# Toxoplasma gondii TGGT1_267390 (DNA-directed RNA polymerase I RPAC1)

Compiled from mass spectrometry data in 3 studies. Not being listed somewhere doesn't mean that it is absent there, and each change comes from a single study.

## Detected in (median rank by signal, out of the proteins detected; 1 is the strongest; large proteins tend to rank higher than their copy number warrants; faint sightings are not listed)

  cultured cells  #1500 of 2600 (1 study)
  tachyzoites  #2100 of 4800 (2 studies, 1700 to 2500)

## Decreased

  iron depletion (deferoxamine) vs control — Toxoplasma gondii GT1 tachyzoites purified from infected human foreskin fibroblast cultures — 1.6× (n=3)